## Caenorhabditis elegans SXP/RAL-2 family protein Ani s 5-like cation-binding domain-containing protein (CELE_ZK822.2) [Q23614]

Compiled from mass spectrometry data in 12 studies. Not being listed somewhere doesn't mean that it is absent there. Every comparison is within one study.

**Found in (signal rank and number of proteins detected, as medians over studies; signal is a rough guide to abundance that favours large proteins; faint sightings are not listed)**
adult worm	#420 of 1900 (1 study)
whole animal	#1700 of 4100 (2 studies, 1200 to 2200)
whole organism	#1700 of 3800 (3 studies, 1000 to 1900)
whole body	#2200 of 5100 (3 studies, 1800 to 3100)
young adult	#2500 of 5200 (2 studies, 2500 to 2600)

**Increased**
single whole adult Caenorhabditis elegans worms | adult day 10 vs adult day 1 | 6.5-fold (n=10)
single whole adult Caenorhabditis elegans worms | adult day 5 vs adult day 1 | 3-fold (n=11)
single whole adult Caenorhabditis elegans worms | adult day 10 vs adult day 5 | 2.1-fold (n=10)
whole L1 larvae of Caenorhabditis elegans (wild type N2) | UV-B (60 mJ/cm2, 6 h) vs mock treatment | 2-fold (n=5)
whole adult C. elegans worms | day 5 vs day 1 of adulthood, wild type | 2.9-fold (n=4)
whole adult C. elegans worms | day 15 vs day 1 of adulthood, wild type | 3.2-fold (n=4)
whole adult Caenorhabditis elegans worms fed E. coli HT115 | adult day 12 vs adult day 2, both control RNAi | 4.6-fold (n=5)

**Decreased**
single whole aged Caenorhabditis elegans worms | mobility class C vs mobility class A | 1.6-fold (n=10)